**Chlamydomonas reinhardtii CHLRE_03g171900v5, Flagellar associated protein [A0A2K3DX53]**

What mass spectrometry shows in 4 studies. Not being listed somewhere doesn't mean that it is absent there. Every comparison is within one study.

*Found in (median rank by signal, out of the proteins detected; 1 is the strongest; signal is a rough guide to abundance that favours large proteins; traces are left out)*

• cultured cells; rank 3400 of 9200 (2 studies, 3000 to 3800)

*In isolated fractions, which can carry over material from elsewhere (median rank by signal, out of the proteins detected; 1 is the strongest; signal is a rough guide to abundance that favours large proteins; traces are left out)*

• cultured cells, cilia; rank 190 of 820 (1 study)
• cilia; rank 320 of 1100 (1 study)